**Alpha,alpha-trehalose-phosphate synthase [UDP-forming] 1 (tps-1), Caenorhabditis elegans**

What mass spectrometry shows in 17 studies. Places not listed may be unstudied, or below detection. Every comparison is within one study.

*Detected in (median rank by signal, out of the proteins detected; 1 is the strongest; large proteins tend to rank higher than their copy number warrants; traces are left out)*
* dauer larva | rank 530 of 3100 (1 study)
* larva | rank 1700 of 3300 (1 study)
* whole animal | rank 2300 of 5200 (2 studies, 1900 to 2700)
* young adult | rank 2500 of 4900 (1 study)
* gravid adult | rank 2300 of 3400 (1 study)
* whole body | rank 2900 of 5000 (4 studies, 180 to 3500)
* whole organism | rank 3100 of 5100 (3 studies, 2600 to 3200)
* L4 larva | rank 3500 of 6000 (1 study)

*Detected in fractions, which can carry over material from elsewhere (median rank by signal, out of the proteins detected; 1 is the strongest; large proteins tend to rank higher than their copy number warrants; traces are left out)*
* whole-animal lysate, insoluble fraction | rank 470 of 2700 (1 study)
* whole-animal lysate, soluble fraction | rank 730 of 4000 (1 study)

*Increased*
* adult day 5 vs adult day 1, in single whole adult Caenorhabditis elegans worms: 1.5-fold (n=11)
* added Sip1 vs no added chaperone, in insoluble fraction of lysate from non-synchronized hsp-17 deletion Caenorhabditis elegans heated at 37 °C: 1.5-fold (n=4)
* day 15 vs day 1 of adulthood, wild type, in whole adult C. elegans worms: 3.2-fold (n=4)
* adult day 12 vs adult day 2, both control RNAi, in whole adult Caenorhabditis elegans worms fed E. coli HT115: 2.5-fold (n=5)

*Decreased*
* L3 larvae (exiting dauer) vs dauer larvae, in whole daf-2(e1370) mutant Caenorhabditis elegans larvae: 15-fold (n=3)

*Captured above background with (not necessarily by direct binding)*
* DAF-16::TurboID pull-down vs control line pull-down, wild-type background, in streptavidin pull-downs of biotinylated proteins from whole Caenorhabditis elegans animals: 140-fold (n=3)
* DAF-16::TurboID pull-down in daf-2(e1370) vs control line pull-down, in streptavidin pull-downs of biotinylated proteins from whole Caenorhabditis elegans animals: 91-fold (n=3)
* UNC-45-miniTurbo proximity labelling vs UNC-45-FLAG negative control, in streptavidin pull-downs from young adult Caenorhabditis elegans with transgenes expressed in body wall muscle: quantified only in UNC-45 miniTurbo (n=5)